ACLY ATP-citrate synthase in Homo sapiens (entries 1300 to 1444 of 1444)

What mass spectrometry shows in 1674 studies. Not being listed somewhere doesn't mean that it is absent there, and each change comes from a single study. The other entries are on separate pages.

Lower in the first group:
• embryoid bodies differentiated from human H9 embryonic stem cells vs human H9 embryonic stem cells; embryoid body differentiation vs undifferentiated stem cells: 1.7-fold (n=3)
• embryoid bodies differentiated from human HS980 embryonic stem cells vs human HS980 embryonic stem cells; embryoid body differentiation vs undifferentiated stem cells: 1.5-fold (n=3)
• microdissected parenchymal regions of pancreas from pancreatic ductal adenocarcinoma patients; neoplastic parenchyma vs histologically healthy acinar parenchyma: 1.8-fold (n=9)
• laser-microdissected epithelial cells from human fallopian tube lesions and high-grade serous carcinoma; STIL vs FOXJ1-negative epithelium: 1.7-fold (n=8)
• human GSC456 glioblastoma stem cells; YRDC knockdown vs control knockdown, both in high threonine medium: 1.3-fold (n=4)
• human HEK293 cells; MRPS27 knockout vs wild type: 2.2-fold (n=4)
• human HEK293 wild-type cells; hypoxia (1% O2, 1 week) vs normoxia (21% O2): 1.9-fold (n=3)
• mitoplasts from human HEK293 cells; ATPAF1, ATPAF2 and FMC1 triple knockout vs wild type: 2.3-fold (n=2)
• FBXO31-knockout human HEK293T cells carrying Shield-1-inducible DD-FLAG-FBXO31; FBXO31 D334N vs wild-type FBXO31, both induced with Shield-1 for 12 h: 1.6-fold (n=3)
• human HMC3 microglial cells; narciclasine (24 h) vs DMSO: 1.7-fold (n=3)
• human HMC3 microglial cells; Torin2 (24 h) vs DMSO: 1.8-fold (n=3)
• human HT29 colorectal cancer cells; PHD2 and GSTP1 double knockout vs control: 1.5-fold (n=3)
• induced hepatocytes differentiated from human iPSCs in culture vs human induced pluripotent stem cells; induced hepatocytes vs iPSCs, both control: 1.8-fold (n=5)
• H9 human embryonic stem cells differentiating into induced neurons by NGN2 induction; day 4 vs day 0 of neuronal differentiation: 1.8-fold (n=2)
• H9 human embryonic stem cells differentiating into induced neurons by NGN2 induction; day 6 vs day 0 of neuronal differentiation: 1.7-fold (n=2)
• human induced pluripotent stem cells 201B7 vs human dermal fibroblasts HDF1388 in culture; iPSC 201B7 vs parental dermal fibroblasts: 1.5-fold (n=3)
• human iPSC-derived cardiomyocytes; day 60 vs day 5 of maturation, wild type: 7.6-fold (n=3)
• human KOLF2.1J iPSCs differentiated into neurons in culture; day 3 of neuronal differentiation vs undifferentiated iPSCs: 1.7-fold (n=5)
• human KOLF2.1J iPSCs differentiated into neurons in culture; day 7 of neuronal differentiation vs undifferentiated iPSCs: 1.8-fold (n=5)
• human KOLF2.1J iPSCs differentiated into neurons in culture; day 10 of neuronal differentiation vs undifferentiated iPSCs: 1.5-fold (n=5)
• human KOLF2.1J iPSCs differentiated into neurons in culture; day 14 of neuronal differentiation vs undifferentiated iPSCs: 1.5-fold (n=5)
• human Ff-I01 iPSCs differentiated into hepatocyte-like cells in 2D culture; day 7 of differentiation vs day 0 iPSCs: 2.7-fold (n=3)
• human Ff-I01 iPSCs differentiated into hepatocyte-like cells in 2D culture; day 9 of differentiation vs day 0 iPSCs: 2.1-fold (n=3)
• human Ff-I01 iPSCs differentiated into hepatocyte-like cells in 2D culture; day 11 of differentiation vs day 0 iPSCs: 2.3-fold (n=3)
• human Ff-I01 iPSCs differentiated into hepatocyte-like cells in 2D culture; day 17 of differentiation vs day 0 iPSCs: 2.3-fold (n=2)
• human jejunal enteroids derived from adult stem cells; apical-out suspension culture vs Matrigel culture, both in differentiation medium for 6 days: 3.1-fold (n=4)
• human JMSU1 bladder cancer cells; erdafitinib-resistant vs parental: 1.6-fold (n=3)
• lysosomes isolated by Lyso-IP from human K562 CRISPRi cells (total lysosomal extract); MYLIP knockdown vs non-targeting control: 1.4-fold (n=3)
• adjacent non-tumour kidney tissue from patients with chromophobe renal cell carcinoma; chromophobe renal cell carcinoma tumour vs adjacent healthy kidney tissue: 3.8-fold (n=10)
• immortalized human KM155C25 skeletal muscle satellite cells; differentiation day 1 (24 h) vs proliferating myoblasts (day -1): 1.4-fold (n=3)
• immortalized human KM155C25 skeletal muscle satellite cells; differentiation day 2 (48 h) vs proliferating myoblasts (day -1): 1.5-fold (n=3)
• human LUHMES cells differentiated towards neurons in culture; day 15 of differentiation vs day 0, wild type: 2-fold (n=3)
• WHO grade I meningioma tumour tissue from patients; formalin-fixed paraffin-embedded vs fresh frozen preservation: 2-fold (n=8)
• neural progenitor cells differentiated from human induced pluripotent stem cells vs human induced pluripotent stem cells; neural progenitor cells vs pluripotent stem cells: 1.8-fold (n=6)
• 3D neural stem cell spheroids derived from human SBAD2 iPSCs by neural induction vs human SBAD2 induced pluripotent stem cells; day 21 neural stem cells vs day 0 iPSCs: 2.5-fold (n=5)
• human neuroblastoma cells; CREB knockdown vs control: 2.3-fold (n=3)
• hSYN1::dTomato-positive cells FACS-sorted from telencephalic organoids grown from human H9 dual reporter stem cells; day 120 vs day 40 in hSYN1::dTomato+ neurons: 1.6-fold (n=3)
• formalin-fixed paraffin-embedded pancreas tissue from people; pancreatoblastoma vs normal: 1.8-fold (n=9)
• erythrocyte membrane vesicles extruded from ghosts of human donor erythrocytes; blood frozen at -80 °C for 21 days vs fresh, extruded vesicles: 6.8-fold (n=3)
• erythrocyte membrane vesicles from human donor erythrocytes, purified by ultracentrifugation on a citrate cushion; blood frozen at -80 °C for 21 days vs fresh, ultracentrifuged vesicles: 2.4-fold (n=3)
• human ReNcell neural stem cells differentiated into neurons; day 3 vs day 0 of neuronal induction, 2D culture: 2.8-fold (n=2)
• human ReNcell neural stem cells differentiated into neurons; day 8 vs day 0 of neuronal induction, 2D culture: 2.6-fold (n=2)
• human ReNcell neural stem cells differentiated into neurons; day 18 vs day 0 of neuronal induction, 2D culture: 2.4-fold (n=2)
• human ReNcell neural stem cells differentiated into neurons; day 3 vs day 0 of neuronal induction, 3D culture: 2.5-fold (n=2); this study has 2 more such comparisons
• in vitro differentiated human SGBS adipocytes; 10 µM TBBPA vs DMSO (4 days): 1.8-fold (n=4)
• in vitro differentiated human SGBS adipocytes; rosiglitazone vs DMSO (8 days): 2.2-fold (n=3)
• in vitro differentiated human SGBS adipocytes; 10 µM TBBPA vs DMSO (8 days): 6.7-fold (n=4)
• in vitro differentiated human SGBS adipocytes; 10 µM TBBPS vs DMSO (8 days): 2-fold (n=4); this study has 2 more such comparisons
• human SH-SY5Y neuroblastoma cells; retinoic acid (7 days) vs vehicle: 3.3-fold (n=3)
• patient-derived SU-DIPGXIII diffuse midline glioma cells; FB23-2 (8 µM, 24 h) vs DMSO: 1.6-fold (n=3)
• human SW620 colorectal cancer cells; oxaliplatin vs untreated, both with scramble siRNA: 1.7-fold (n=3)
• human SW620 colorectal cancer cells; oxaliplatin vs untreated, both with OGT knockdown: 1.9-fold (n=3)
• human SW620 colorectal adenocarcinoma cells vs human SW480 colorectal adenocarcinoma cells; SW620 vs SW480 cells: 1.6-fold (n=3)
• PMA-differentiated human THP-1 macrophages vs human THP-1 cells; PMA-differentiated M0 macrophages vs undifferentiated THP-1 monocytes: 1.7-fold (n=3)
• chromatin fraction of human U2OS cells; H2O2 (60 min) vs untreated: 1.6-fold (n=4)
• visceral abdominal adipose tissue of adults; severe obesity vs non-obese controls: 1.8-fold (n=16)

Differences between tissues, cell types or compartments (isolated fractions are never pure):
• Homo sapiens; primary adipocytes vs stromal vascular fraction: 2.8-fold lower (n=7)
• archival FFPE triple-negative breast cancer tissue, laser-microdissected cellular neighborhoods; immune-enriched vs tumor-enriched cellular neighborhood: 2.7-fold higher (n=4)
• small extracellular vesicles from human cardiac progenitor cell cultures, SEC-separated; P3 vs P2 subpopulation: 1.6-fold higher (n=4)
• Homo sapiens CD4+ T cells; nucleus vs cytosol, resting cells: 1.5-fold lower (n=3)
• Homo sapiens; CD8+ T cells vs B cells: 2.2-fold lower (n=4)
• cortical brain tissue of healthy adult humans; isolated cerebral vessels vs bulk cortical tissue: 5-fold lower (n=4)
• Homo sapiens cultured cells; nucleus vs cytoplasm in mock-infected cells: 12-fold lower (n=4)
• conditioned medium of human DiFi colorectal cancer cells; supermeres vs extracellular vesicle pellet, 2D culture: 6.8-fold lower (n=3)
• conditioned medium of human DiFi colorectal cancer cells; supermeres vs extracellular vesicle pellet, 3D culture: 8.7-fold lower (n=3)
• Homo sapiens; embryonic stem cells vs foreskin fibroblasts: 2.7-fold lower (n=3)
• laser-microdissected epithelial cells from human fallopian tube lesions and high-grade serous carcinoma; FOXJ1-positive vs FOXJ1-negative epithelium: 1.6-fold higher (n=25)
• Homo sapiens; fibroblastic focus vs adjacent alveoli: 2.7-fold lower (n=6)
• Homo sapiens foreskin fibroblasts; nuclear vs cytoplasmic fraction, mock-infected: 7.9-fold lower (n=3)
• Homo sapiens; tumor cell regions vs cancer-associated fibroblast regions: 2.1-fold higher (n=3)
• Homo sapiens plasma membrane; HBMEC/ciB vs hCMEC/D3 plasma membrane: 2.8-fold higher (n=3)
• Homo sapiens HEK293F cells; nuclear fraction vs cytoplasmic fraction: 5.3-fold lower (n=4)
• Homo sapiens; hepatic stellate cells vs hepatocytes: 19-fold higher (n=3)
• Homo sapiens; HT-29 cells vs iPSCs: 1.5-fold lower (n=3)
• Homo sapiens; HUVECs vs iPSCs: 2.1-fold higher (n=3)
• Homo sapiens; KURAMOCHI vs OVSAHO cells: 3.5-fold higher (n=6)
• Homo sapiens; KURAMOCHI vs NIHOVCAR3 cells: 2.7-fold higher (n=6)
• Homo sapiens; KURAMOCHI vs CAOV3 cells: 2.1-fold higher (n=6)
• sorted cells of the IDH1-mutant astrocytoma-derived line LGG275 after growth factor withdrawal; CD44-negative GLAST-negative oligodendrocyte-like cells vs CD44-positive GLAST-positive astrocyte-like cells: 2-fold higher (n=3)
• Homo sapiens; liver sinusoidal endothelial cells vs hepatocytes: 21-fold higher (n=3)
• Homo sapiens; MCF-7 vs HEK293 cells: 1.7-fold lower (n=3)
• extracellular vesicles from human MDA-MB-231 breast cancer cells; MoVes vs small EVs: 1.5-fold lower (n=3)
• Homo sapiens; monocytes vs CD8+ T cells: 2.2-fold higher (n=4)
• human neural stem cells; nucleus vs whole cell input: 3.4-fold lower (n=4)
• human neural stem cells; nucleus vs cytosol: 4.2-fold lower (n=4)
• Homo sapiens; islets vs exocrine tissue, non-pregnant: 3.9-fold higher (n=6)
• Homo sapiens; red blood cells vs dermal interstitial fluid: 17-fold higher (n=5)
• Homo sapiens; RKO cells vs iPSCs: 2-fold lower (n=3)
• human SW480 colorectal cancer cells; large extracellular vesicles vs cell lysate: 1.6-fold higher (n=3)
• human SW480 colorectal cancer cells; small membrane-bound remnants vs cell lysate: 3.1-fold higher (n=3)
• Homo sapiens; fibroblast-like synoviocytes vs mesenchymal stromal cells: 2-fold lower (n=5)

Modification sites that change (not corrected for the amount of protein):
• K1080 acetylation (P53396): human HAP1 cells; HDAC3 knockout with catalytically inactive HDAC3 vs wild type: 1.4-fold lower (n=3)
• K151 acetylation (P53396): human HAP1 cells; HDAC3 knockout with catalytically inactive HDAC3 vs wild type: 1.3-fold lower (n=3)
• K166 acetylation (P53396): human HAP1 cells; HDAC3 knockout with catalytically inactive HDAC3 vs wild type: 1.8-fold lower (n=3)
• K331 acetylation (P53396): human HAP1 cells; HDAC3 knockout with catalytically inactive HDAC3 vs wild type: 1.6-fold lower (n=3)
• K540 acetylation (P53396): human HAP1 cells; HDAC3 knockout with catalytically inactive HDAC3 vs wild type: 1.5-fold lower (n=3)
• K635 acetylation (P53396): human HAP1 cells; HDAC3 knockout with catalytically inactive HDAC3 vs wild type: 1.4-fold lower (n=3)
• K991 acetylation (P53396): human HAP1 cells; HDAC3 knockout with catalytically inactive HDAC3 vs wild type: 1.4-fold lower (n=3)
• S1100 phosphorylation (P53396): human MCF7 breast cancer cells; long-term estrogen-deprived (LTED) vs parental, both serum-starved and unstimulated: 29-fold higher (n=3)
• S1100 phosphorylation (P53396): differentiated human SGBS adipocytes at day 12; 2 µM rosiglitazone vs solvent control: quantified only in rosiglitazone (n=4)
• S455 phosphorylation (P53396): washed blood platelets from healthy adult volunteers; CRP-XL (10 µg/ml, 5 min) vs resting: 2.3-fold higher (n=5)
• S455 phosphorylation (P53396): human cardiac myocytes (HCM) in culture; 10% serum (10 min) vs untreated: 1.5-fold higher (n=4)
• S455 phosphorylation (P53396): human NCI-H358 lung cancer cells; MRTX1257 (24 h) vs DMSO: 1.6-fold lower (n=4)
• S455 phosphorylation (P53396): human HaCaT cells; 10% serum (10 min) vs untreated: 1.8-fold higher (n=4)
• S455 phosphorylation (P53396): human HCT116 cells; Salmonella infection (30 min) vs uninfected: 1.8-fold higher (n=3)
• S455 phosphorylation (P53396): human HCT116 cells; Salmonella infection (2 h) vs uninfected: 1.5-fold higher (n=3)
• S455 phosphorylation (P53396): human foreskin fibroblast HFF-1 cells; monkeypox virus infection (12 h) vs mock: 2-fold higher (n=5)
• S455 phosphorylation (P53396): human foreskin fibroblast HFF-1 cells; monkeypox virus infection (24 h) vs mock: 2-fold higher (n=5)
• S455 phosphorylation (P53396): human HMEC-1 microvascular endothelial cells; cardiac progenitor cell EVs (30 min) vs PBS: 1.8-fold higher (n=3)
• S455 phosphorylation (P53396): human Jurkat T cells; activation for 6 h vs unstimulated: 1.7-fold lower (n=3)
• S455 phosphorylation (P53396): human MCF7 breast cancer cells; long-term estrogen-deprived (LTED) vs parental, both serum-starved and unstimulated: 5.2-fold higher (n=3)
• S455 phosphorylation (P53396): human OVCAR5 ovarian cancer cells; cisplatin for 24 h vs untreated, V5-CT45 cells: 3-fold lower (n=4)
• S455 phosphorylation (P53396): human RPE1 epithelial cells; DYRK1B-SFB overexpression (doxycycline, 36 h) vs DYRK1B control line: 2-fold higher (n=2)
• S455 phosphorylation (P53396): differentiated human SGBS adipocytes at day 12; 2 µM rosiglitazone vs solvent control: 7.2-fold higher (n=4)
• S455 phosphorylation (P53396): differentiated human SGBS adipocytes at day 12 vs human SGBS preadipocytes; differentiated adipocytes (solvent) vs preadipocytes: 2.6-fold higher (n=4)
• S455 phosphorylation (P53396): human skin-derived mast cells cultured from skin; SCF (8 min) vs untreated: 4.6-fold higher (n=3)
• S455 phosphorylation (P53396): human pluripotent stem cells differentiating into cerebral organoids; 8 days vs 0 min of differentiation: 1.7-fold higher (n=4)
• S455 phosphorylation (P53396): human SW-480 colorectal adenocarcinoma cells; LB-100 (4 µM, 12 h) vs untreated: 1.7-fold higher (n=4)
• S455 phosphorylation (P53396): human SW837 colorectal cancer cells; MRTX1257 (24 h) vs DMSO: 1.5-fold lower (n=4)
• S455 phosphorylation (P53396): human SW837 colorectal cancer cells; MRTX1257 (72 h) vs DMSO: 1.7-fold lower (n=4)
• S455 phosphorylation (P53396): human T24 bladder cancer cells; hypoxia and glucose deprivation vs normoxia and glucose-replete: 2-fold higher (n=3)
• S457 phosphorylation (P53396): human BL-2 Burkitt lymphoma cells; rapamycin vs DMSO, both with anti-IgM: 2.1-fold lower (n=2)
• S457 phosphorylation (P53396): human NCI-H358 lung cancer cells; MRTX1257 (24 h) vs DMSO: 1.6-fold lower (n=4)
• S457 phosphorylation (P53396): human RPE1 epithelial cells; DYRK1B-SFB overexpression (doxycycline, 36 h) vs DYRK1B control line: 6.9-fold higher (n=2)
• S457 phosphorylation (P53396): human SW837 colorectal cancer cells; MRTX1257 (24 h) vs DMSO: 1.3-fold lower (n=4)
• S459 phosphorylation (P53396): human pluripotent stem cells differentiating into cerebral organoids; 4 days vs 0 min of differentiation: 1.6-fold higher (n=4)
• S459 phosphorylation (P53396): human pluripotent stem cells differentiating into cerebral organoids; 8 days vs 0 min of differentiation: 2-fold higher (n=4)
• S478 phosphorylation (P53396): human retinal pigment epithelial cells; USP7 inhibitor (4 h) vs untreated: 1.4-fold higher (n=2)
• S478 phosphorylation (P53396): human retinal pigment epithelial cells; okadaic acid vs untreated: 1.9-fold higher (n=3)
• S481 phosphorylation (P53396): human 59M ovarian cancer cells; CT45 siRNA vs control siRNA, untreated: 1.6-fold lower (n=4)
• S481 phosphorylation (P53396): washed blood platelets from healthy adult volunteers; CRP-XL (10 µg/ml, 5 min) vs resting: 1.5-fold higher (n=5)
• S481 phosphorylation (P53396): human primary CD8+ T cells; prostaglandin E2 vs untreated: 2.3-fold lower (n=5)
• S481 phosphorylation (P53396): human Jurkat T cells; activation for 15 min vs unstimulated: 1.9-fold higher (n=3)
• S481 phosphorylation (P53396): human Jurkat T cells; activation for 6 h vs unstimulated: 2.7-fold higher (n=3)
• S481 phosphorylation (P53396): human Jurkat T cells; activation for 18 h vs unstimulated: 2.3-fold higher (n=3)
• S481 phosphorylation (P53396): human OVCAR5 ovarian cancer cells; cisplatin for 24 h vs untreated, V5 control cells: 1.8-fold lower (n=4)
• S481 phosphorylation (P53396): human OVCAR5 ovarian cancer cells; cisplatin for 24 h vs untreated, V5-CT45 cells: 1.8-fold lower (n=4)
• S481 phosphorylation (P53396): human retinal pigment epithelial cells; USP7 inhibitor (2 h) vs untreated: 1.3-fold higher (n=3)
• S481 phosphorylation (P53396): human retinal pigment epithelial cells; USP7 inhibitor (4 h) vs untreated: 1.5-fold higher (n=2)
• S481 phosphorylation (P53396): human retinal pigment epithelial cells; okadaic acid vs untreated: 1.8-fold higher (n=3)
• S481 phosphorylation (P53396): differentiated human SGBS adipocytes at day 12 vs human SGBS preadipocytes; differentiated adipocytes (solvent) vs preadipocytes: 64-fold lower (n=4)
• S481 phosphorylation (P53396): human pluripotent stem cells differentiating into cerebral organoids; 8 days vs 0 min of differentiation: 1.4-fold higher (n=4)
• S52 phosphorylation (P53396): differentiated human SGBS adipocytes at day 12; 2 µM rosiglitazone vs solvent control: quantified only in rosiglitazone (n=4)
• T453 phosphorylation (P53396): washed blood platelets from healthy adult volunteers; CRP-XL (10 µg/ml, 5 min) vs resting: 2.6-fold higher (n=5)
• T453 phosphorylation (P53396): human NCI-H358 lung cancer cells; MRTX1257 (24 h) vs DMSO: 1.7-fold lower (n=4)